EndoA (Endophilin-A), Drosophila melanogaster [Q8T390]

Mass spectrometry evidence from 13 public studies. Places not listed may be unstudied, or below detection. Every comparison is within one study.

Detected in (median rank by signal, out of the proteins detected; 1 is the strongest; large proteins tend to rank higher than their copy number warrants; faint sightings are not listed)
* head; rank 250 of 4600 (4 studies, 160 to 830)
* testis; rank 1500 of 5700 (1 study)
* whole body; rank 1200 of 3100 (3 studies, 580 to 1600)
* larva; rank 1700 of 5100 (2 studies, 1300 to 2000)
* prepupa; rank 2100 of 6900 (1 study)
* S2R+ cells; rank 2700 of 4200 (1 study)

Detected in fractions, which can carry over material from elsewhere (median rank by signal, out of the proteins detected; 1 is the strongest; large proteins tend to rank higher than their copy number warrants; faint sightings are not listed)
* brain, mitochondria; rank 100 of 2000 (1 study)
* L2-4 cells, soluble nuclear extract; rank 1000 of 3800 (1 study)

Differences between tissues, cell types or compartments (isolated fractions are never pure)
* jump muscle vs flight muscle [Drosophila melanogaster]: 1.6-fold higher (n=2)